== UBE2L3 (Ubiquitin-conjugating enzyme E2 L3), Bos taurus ==

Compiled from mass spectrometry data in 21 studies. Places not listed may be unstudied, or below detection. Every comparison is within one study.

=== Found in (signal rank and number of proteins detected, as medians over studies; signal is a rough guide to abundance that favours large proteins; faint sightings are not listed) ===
• myoblasts — rank 650 of 4800 (1 study)
• vitreous humor — rank 320 of 1200 (1 study)
• testis — rank 650 of 4400 (1 study)
• submandibular gland — rank 640 of 3100 (1 study)
• skeletal muscle — rank 370 of 940 (1 study)
• endometrial epithelial cells — rank 520 of 1700 (1 study)
• longissimus thoracis muscle — rank 330 of 600 (1 study)
• blastocyst — rank 660 of 2300 (1 study)
• kidney — rank 1000 of 5200 (1 study)
• granulosa cells — rank 910 of 4100 (1 study)
• anterior pituitary — rank 930 of 3800 (1 study)
• rumen wall — rank 370 of 560 (1 study)
• rumen epithelium — rank 980 of 3000 (1 study)
• sperm — rank 840 of 1700 (1 study)
• corpus luteum — rank 870 of 1700 (1 study)
• milk somatic cells — rank 880 of 1500 (1 study)
• cumulus cells — rank 1500 of 2100 (1 study)
• arcuate nucleus — rank 2700 of 4300 (1 study)

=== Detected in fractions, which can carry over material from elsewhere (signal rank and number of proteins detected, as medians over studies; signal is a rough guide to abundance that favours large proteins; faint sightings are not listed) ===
• lens cortex, soluble fraction — rank 210 of 710 (1 study)
• lens cortex, insoluble fraction — rank 280 of 1200 (1 study)
• uterine fluid, extracellular vesicles — rank 620 of 2100 (1 study)

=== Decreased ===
• corpus luteum of German Fleckvieh dairy cows | pregnancy month >7 vs month 1-2 | 1.5× (n=8)
• small extracellular vesicles isolated by ultracentrifugation from foetal bovine serum | heat inactivation after EV depletion vs heat inactivation before EV depletion | 1.9× (n=3)

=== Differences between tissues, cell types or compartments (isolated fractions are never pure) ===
• insoluble fraction of lens cortex fiber cells from bovine lenses | outer cortex region 1 vs outer cortex region 2 | 1.9× lower (n=4)
• soluble fraction of lens cortex fiber cells from bovine lenses | outer cortex region 1 vs outer cortex region 2 | 1.5× lower (n=4)
• insoluble fraction of lens cortex fiber cells from bovine lenses | outer cortex region 2 vs inner cortex | 2.5× lower (n=4)